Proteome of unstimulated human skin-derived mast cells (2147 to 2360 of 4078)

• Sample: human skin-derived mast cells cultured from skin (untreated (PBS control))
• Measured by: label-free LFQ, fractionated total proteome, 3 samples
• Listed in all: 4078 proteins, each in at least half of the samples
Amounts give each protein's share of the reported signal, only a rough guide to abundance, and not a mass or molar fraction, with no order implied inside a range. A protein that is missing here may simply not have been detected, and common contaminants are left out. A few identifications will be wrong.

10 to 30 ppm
symbol,accession,protein_name
ABCB1,P08183,ATP-dependent translocase ABCB1
ADAM10,O14672,Disintegrin and metalloproteinase domain-containing protein 10
ADPRS,Q9NX46,ADP-ribosylhydrolase ARH3
AGA,P20933,N(4)-(beta-N-acetylglucosaminyl)-L-asparaginase
AKT2,P31751,RAC-beta serine/threonine-protein kinase
ALDH5A1,P51649,"Succinate-semialdehyde dehydrogenase, mitochondrial"
ALG2,Q9H553,"Alpha-1,3/1,6-mannosyltransferase ALG2"
AMPD2,Q01433,AMP deaminase 2
APPL2,Q8NEU8,DCC-interacting protein 13-beta
ARG2,P78540,"Arginase-2, mitochondrial"
ARGLU1,Q9NWB6,Arginine and glutamate-rich protein 1
ARHGAP45,Q92619,Rho GTPase-activating protein 45
ARHGEF7,Q14155,Rho guanine nucleotide exchange factor 7
ARIH1,Q9Y4X5,E3 ubiquitin-protein ligase ARIH1
ARLN,Q8WVX3,Sarcoplasmic/endoplasmic reticulum calcium ATPase regulator ARLN
ATP11B,Q9Y2G3,Phospholipid-transporting ATPase IF
ATP13A1,Q9HD20,Endoplasmic reticulum transmembrane helix translocase
ATP6AP1,Q15904,V-type proton ATPase subunit S1
ATP6V1F,Q16864,V-type proton ATPase subunit F
ATXN3,P54252,Ataxin-3
BABAM1,Q9NWV8,BRISC and BRCA1-A complex member 1
BCAT2,O15382,"Branched-chain-amino-acid aminotransferase, mitochondrial"
BDH1,Q02338,"D-beta-hydroxybutyrate dehydrogenase, mitochondrial"
BICD2,Q8TD16,Protein bicaudal D homolog 2
BIRC6,Q9NR09,Dual E2 ubiquitin-conjugating enzyme/E3 ubiquitin-protein ligase BIRC6
BLTP3B,A0JNW5,Bridge-like lipid transfer protein family member 3B
BOD1L1,Q8NFC6,Biorientation of chromosomes in cell division protein 1-like 1
BST2,Q10589,Bone marrow stromal antigen 2
CALCOCO1,Q9P1Z2,Calcium-binding and coiled-coil domain-containing protein 1
CARHSP1,Q9Y2V2,Calcium-regulated heat-stable protein 1
CBX5,P45973,Chromobox protein homolog 5
CCDC124,Q96CT7,Coiled-coil domain-containing protein 124
CD46,P15529,Membrane cofactor protein
CHCHD4,Q8N4Q1,Mitochondrial intermembrane space import and assembly protein 40
CHORDC1,Q9UHD1,Cysteine and histidine-rich domain-containing protein 1
CNOT3,O75175,CCR4-NOT transcription complex subunit 3
COG2,Q14746,Conserved oligomeric Golgi complex subunit 2
COL6A3,P12111,Collagen alpha-3(VI) chain
COMMD5,Q9GZQ3,COMM domain-containing protein 5
CPM,P14384,Carboxypeptidase M
CPSF1,Q10570,Cleavage and polyadenylation specificity factor subunit 1
CPSF3,Q9UKF6,Cleavage and polyadenylation specificity factor subunit 3
CRK,P46108,Adapter molecule crk
CRLF3,Q8IUI8,Cytokine receptor-like factor 3
CTSA,P10619,Lysosomal protective protein
DAZAP1,Q96EP5,DAZ-associated protein 1
DBR1,Q9UK59,Lariat debranching enzyme
DCTD,P32321,Deoxycytidylate deaminase
DDI2,Q5TDH0,Protein DDI1 homolog 2
DDX39A,O00148,ATP-dependent RNA helicase DDX39A
DDX41,Q9UJV9,Probable ATP-dependent RNA helicase DDX41
DENND4A,Q7Z401,C-myc promoter-binding protein
DFFA,O00273,DNA fragmentation factor subunit alpha
DNAJA3,Q96EY1,"DnaJ homolog subfamily A member 3, mitochondrial"
DOK3,Q7L591,Docking protein 3
DUSP3,P51452,Dual specificity protein phosphatase 3
DUT,P33316,"Deoxyuridine 5'-triphosphate nucleotidohydrolase, mitochondrial"
DYNC1LI1,Q9Y6G9,Cytoplasmic dynein 1 light intermediate chain 1
DYNC1LI2,O43237,Cytoplasmic dynein 1 light intermediate chain 2
ECPAS,Q5VYK3,Proteasome adapter and scaffold protein ECM29
EFL1,Q7Z2Z2,Elongation factor-like GTPase 1
EIF2A,Q9BY44,Eukaryotic translation initiation factor 2A
EIF2AK2,P19525,"Interferon-induced, double-stranded RNA-activated protein kinase"
EIF2B1,Q14232,Translation initiation factor eIF2B subunit alpha
EIF2B3,Q9NR50,Translation initiation factor eIF2B subunit gamma
ELF1,P32519,ETS-related transcription factor Elf-1
ELOA,Q14241,Elongin-A
EMC4,Q5J8M3,ER membrane protein complex subunit 4
ENPP4,Q9Y6X5,Bis(5'-adenosyl)-triphosphatase ENPP4
ERCC3,P19447,General transcription and DNA repair factor IIH helicase/translocase subunit XPB
F11R,Q9Y624,Junctional adhesion molecule A
FN3K,Q9H479,Fructosamine-3-kinase
GABPA,Q06546,GA-binding protein alpha chain
GATAD2B,Q8WXI9,Transcriptional repressor p66-beta
GCA,P28676,Grancalcin
GCC1,Q96CN9,GRIP and coiled-coil domain-containing protein 1
GFER,P55789,FAD-linked sulfhydryl oxidase ALR
GMPR2,Q9P2T1,GMP reductase 2
GNB4,Q9HAV0,Guanine nucleotide-binding protein subunit beta-4
GOLGA2,Q08379,Golgin subfamily A member 2
GRN,P28799,Progranulin
GTPBP4,Q9BZE4,GTP-binding protein 4
HMGB3,O15347,High mobility group protein B3
HMGN1,P05114,Non-histone chromosomal protein HMG-14
HOOK3,Q86VS8,Protein Hook homolog 3
ICAM3,P32942,Intercellular adhesion molecule 3
INPPL1,O15357,"Phosphatidylinositol 3,4,5-trisphosphate 5-phosphatase 2"
IRF2BP2,Q7Z5L9,Interferon regulatory factor 2-binding protein 2
ISG15,P05161,Ubiquitin-like protein ISG15
ITGA2B,P08514,Integrin alpha-IIb
KLC2,Q9H0B6,Kinesin light chain 2
KXD1,Q9BQD3,KxDL motif-containing protein 1
LIMA1,Q9UHB6,LIM domain and actin-binding protein 1
LLGL1,Q15334,Lethal(2) giant larvae protein homolog 1
LNPK,Q9C0E8,Endoplasmic reticulum junction formation protein lunapark
LRPAP1,P30533,Alpha-2-macroglobulin receptor-associated protein
LSM1,O15116,U6 snRNA-associated Sm-like protein LSm1
LTA4H,P09960,Leukotriene A-4 hydrolase
MAN2B2,Q9Y2E5,Epididymis-specific alpha-mannosidase
MAP3K7,O43318,Mitogen-activated protein kinase kinase kinase 7
MCCC1,Q96RQ3,"Methylcrotonoyl-CoA carboxylase subunit alpha, mitochondrial"
MFF,Q9GZY8,Mitochondrial fission factor
MOGS,Q13724,Mannosyl-oligosaccharide glucosidase
MPC2,O95563,Mitochondrial pyruvate carrier 2
MPZ,P25189,Myelin protein P0
MRPL46,Q9H2W6,Large ribosomal subunit protein mL46
MRPL48,Q96GC5,Large ribosomal subunit protein mL48
MRPS18B,Q9Y676,Small ribosomal subunit protein mS40
MRPS6,P82932,Small ribosomal subunit protein bS6m
MRTO4,Q9UKD2,mRNA turnover protein 4 homolog
MSH6,P52701,DNA mismatch repair protein Msh6
MTCL2,O94964,Microtubule cross-linking factor 2
MTMR12,Q9C0I1,Myotubularin-related protein 12
MYO6,Q9UM54,Unconventional myosin-VI
NAGA,P17050,Alpha-N-acetylgalactosaminidase
NAXE,Q8NCW5,NAD(P)H-hydrate epimerase
NDUFA3,O95167,NADH dehydrogenase [ubiquinone] 1 alpha subcomplex subunit 3
NDUFA5,Q16718,NADH dehydrogenase [ubiquinone] 1 alpha subcomplex subunit 5
NDUFC2/NDUFC2-KCTD14,O95298,NADH dehydrogenase [ubiquinone] 1 subunit C2
NKAP,Q8N5F7,NF-kappa-B-activating protein
NT5C2,P49902,Cytosolic purine 5'-nucleotidase
NUB1,Q9Y5A7,NEDD8 ultimate buster 1
NUBP2,Q9Y5Y2,Cytosolic Fe-S cluster assembly factor NUBP2
NUP160,Q12769,Nuclear pore complex protein Nup160
NUP43,Q8NFH3,Nucleoporin Nup43
PABPN1/BCL2L2,Q86U42,Polyadenylate-binding protein 2
PAFAH1B2,P68402,Platelet-activating factor acetylhydrolase IB subunit alpha2
PCCA,P05165,"Propionyl-CoA carboxylase alpha chain, mitochondrial"
PCDHA5,Q9Y5H7,Protocadherin alpha-5
PCTP,Q9UKL6,Phosphatidylcholine transfer protein
PDAP1,Q13442,28 kDa heat- and acid-stable phosphoprotein
PDE12,Q6L8Q7,"2',5'-phosphodiesterase 12"
PEF1,Q9UBV8,Peflin
PGP,A6NDG6,Glycerol-3-phosphate phosphatase
PHAX,Q9H814,Phosphorylated adapter RNA export protein
PHF14,O94880,PHD finger protein 14
PLCL1,Q15111,Inactive phospholipase C-like protein 1
PLEK,P08567,Pleckstrin
PNPT1,Q8TCS8,"Polyribonucleotide nucleotidyltransferase 1, mitochondrial"
POLB,P06746,DNA polymerase beta
PPM1H,Q9ULR3,Protein phosphatase 1H
PPP2R5A,Q15172,Serine/threonine-protein phosphatase 2A 56 kDa regulatory subunit alpha isoform
PPP2R5D,Q14738,Serine/threonine-protein phosphatase 2A 56 kDa regulatory subunit delta isoform
PPP5C,P53041,Serine/threonine-protein phosphatase 5
PSMD9,O00233,26S proteasome non-ATPase regulatory subunit 9
PTK2B,Q14289,Protein-tyrosine kinase 2-beta
PUM2,Q8TB72,Pumilio homolog 2
QNG1,Q5T6V5,Queuosine 5'-phosphate N-glycosylase/hydrolase
RAD23A,P54725,UV excision repair protein RAD23 homolog A
RALGAPA2,Q2PPJ7,Ral GTPase-activating protein subunit alpha-2
RASGRP2,Q7LDG7,RAS guanyl-releasing protein 2
RBM22,Q9NW64,Pre-mRNA-splicing factor RBM22
RBM4/RBM4B,Q9BWF3,RNA-binding protein 4
RCN1,Q15293,Reticulocalbin-1
RELA,Q04206,Transcription factor p65
RFC4,P35249,Replication factor C subunit 4
RHOC,P08134,Rho-related GTP-binding protein RhoC
RIGI,O95786,Antiviral innate immune response receptor RIG-I
RMDN1,Q96DB5,Regulator of microtubule dynamics protein 1
RNF20,Q5VTR2,E3 ubiquitin-protein ligase BRE1A
RPL36AL/RPL36A,Q969Q0,Ribosomal protein eL42-like
SDK2,Q58EX2,Protein sidekick-2
SEC63,Q9UGP8,Translocation protein SEC63 homolog
SELENOF,O60613,Selenoprotein F
SELENOS,Q9BQE4,Selenoprotein S
SF3A2,Q15428,Splicing factor 3A subunit 2
SF3B6,Q9Y3B4,Splicing factor 3B subunit 6
SIRT2,Q8IXJ6,NAD-dependent protein deacetylase sirtuin-2
SKIC2,Q15477,Superkiller complex protein 2
SLC18A2,Q05940,Synaptic vesicular amine transporter
SPTLC2,O15270,Serine palmitoyltransferase 2
SRPK2,P78362,SRSF protein kinase 2
SRPRA,P08240,Signal recognition particle receptor subunit alpha
STAP1,Q9ULZ2,Signal-transducing adaptor protein 1
STK39,Q9UEW8,STE20/SPS1-related proline-alanine-rich protein kinase
STX8,Q9UNK0,Syntaxin-8
SUMO1,P63165,Small ubiquitin-related modifier 1
SYMPK,Q92797,Symplekin
SYNE3,Q6ZMZ3,Nesprin-3
SYNJ2BP,P57105,Synaptojanin-2-binding protein
TATDN1,Q6P1N9,Deoxyribonuclease TATDN1
TBC1D2B,Q9UPU7,TBC1 domain family member 2B
TBCE,Q15813,Tubulin-specific chaperone E
TBL2,Q9Y4P3,Transducin beta-like protein 2
TBRG4,Q969Z0,FAST kinase domain-containing protein 4
TCEAL3/TCEAL6/TCEAL5,Q969E4,Transcription elongation factor A protein-like 3
TCOF1,Q13428,Treacle protein
TIMM13,Q9Y5L4,Mitochondrial import inner membrane translocase subunit Tim13
TIMM44,O43615,Mitochondrial import inner membrane translocase subunit TIM44
TMED4,Q7Z7H5,Transmembrane emp24 domain-containing protein 4
TMEM263,Q8WUH6,Transmembrane protein 263
TOLLIP,Q9H0E2,Toll-interacting protein
TUBA1A,Q71U36,Tubulin alpha-1A chain
TUBB2A/TUBB2B,Q13885,Tubulin beta-2A chain
TUBG1/TUBG2,P23258,Tubulin gamma-1 chain
U2SURP,O15042,U2 snRNP-associated SURP motif-containing protein
UBE2V2,Q15819,Ubiquitin-conjugating enzyme E2 variant 2
UBE3C,Q15386,Ubiquitin-protein ligase E3C
UBL4A,P11441,Ubiquitin-like protein 4A
UBL5,Q9BZL1,Ubiquitin-like protein 5
UBXN1,Q04323,UBX domain-containing protein 1
UFD1,Q92890,Ubiquitin recognition factor in ER-associated degradation protein 1
UMPS,P11172,Uridine 5'-monophosphate synthase
UNC79,Q9P2D8,Protein unc-79 homolog
UQCRQ,O14949,Cytochrome b-c1 complex subunit 8
VCPIP1,Q96JH7,Deubiquitinating protein VCPIP1
VPS25,Q9BRG1,Vacuolar protein-sorting-associated protein 25
VPS39,Q96JC1,Vam6/Vps39-like protein
VPS45,Q9NRW7,Vacuolar protein sorting-associated protein 45
XPOT,O43592,Exportin-T
YTHDF3/YTHDF1,Q7Z739,YTH domain-containing family protein 3
ZC3H15,Q8WU90,Zinc finger CCCH domain-containing protein 15
ZNF207,O43670,BUB3-interacting and GLEBS motif-containing protein ZNF207
ZYX,Q15942,Zyxin